KNAT4 (Homeobox protein knotted-1-like 4), Arabidopsis thaliana

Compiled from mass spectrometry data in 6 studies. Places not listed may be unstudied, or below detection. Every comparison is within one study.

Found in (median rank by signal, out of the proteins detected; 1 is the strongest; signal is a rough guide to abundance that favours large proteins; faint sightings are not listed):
  seedling	no. 2700 of 5400 (2 studies, 2600 to 2800)
  whole plant	no. 3800 of 10000 (1 study)

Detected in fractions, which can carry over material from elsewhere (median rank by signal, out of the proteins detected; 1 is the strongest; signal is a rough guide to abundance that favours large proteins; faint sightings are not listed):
  leaf nuclei, nuclear extract	no. 380 of 1600 (1 study)

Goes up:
  whole seedlings of Arabidopsis thaliana Col-0 grown 3 days in the dark | 24 h white light vs 0 h (etiolated) | 2.3× (n=3)
  whole seedlings of Arabidopsis thaliana Col-0 grown 3 days in the dark | 72 h white light vs 0 h (etiolated) | 2.6× (n=3)
  whole seedlings of Arabidopsis thaliana Col-0 grown 3 days in the dark | 96 h white light vs 0 h (etiolated) | 2.5× (n=3)

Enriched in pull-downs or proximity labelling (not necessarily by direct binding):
  GFP-trap pull-downs from nuclei of Arabidopsis thaliana shoot tissue | CHR4 pull-down vs YFP alone | 7.9× (n=3)
  GFP-trap pull-downs from nuclei of Arabidopsis thaliana shoot tissue | AP1 pull-down vs YFP alone | 8.5× (n=3)